Title: cbbZC (Phosphoglycolate phosphatase, chromosomal), Cupriavidus necator

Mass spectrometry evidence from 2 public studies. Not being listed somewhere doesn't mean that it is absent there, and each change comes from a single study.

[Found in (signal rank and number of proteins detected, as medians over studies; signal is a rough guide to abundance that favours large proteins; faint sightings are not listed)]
cultured cells: #940 of 3100 (2 studies, 380 to 1500)

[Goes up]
Cupriavidus necator H16 cells from substrate-limited chemostats | dilution rate 0.25 per h vs 0.05 per h, both fructose-limited | 12x (n=4)

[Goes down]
Cupriavidus necator H16 strain 2071 autotrophic cultures | 5% CO2 vs 0.05% CO2 | 6.8x (n=3)